**Mus musculus Fthl17e (Ferritin heavy polypeptide-like 17E)**

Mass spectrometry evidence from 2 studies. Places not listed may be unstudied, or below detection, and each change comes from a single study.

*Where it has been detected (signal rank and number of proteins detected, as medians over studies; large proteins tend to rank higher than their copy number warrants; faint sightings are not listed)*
* spermatogonia	#3200 of 7300 (1 study)
* spermatocytes	#4100 of 7000 (1 study)

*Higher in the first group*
* round spermatids vs late diplotene spermatocytes, in sorted male germ cells from mouse testis: 2.1x (n=3)

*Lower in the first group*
* 96 h vs 0 h, in mouse embryonic stem cell-derived gastruloids: quantified only in 0 h (n=3)
* 120 h vs 0 h, in mouse embryonic stem cell-derived gastruloids: quantified only in 0 h (n=3)
* early diplotene vs late pachytene spermatocytes, in sorted male germ cells from mouse testis: 1.9x (n=3)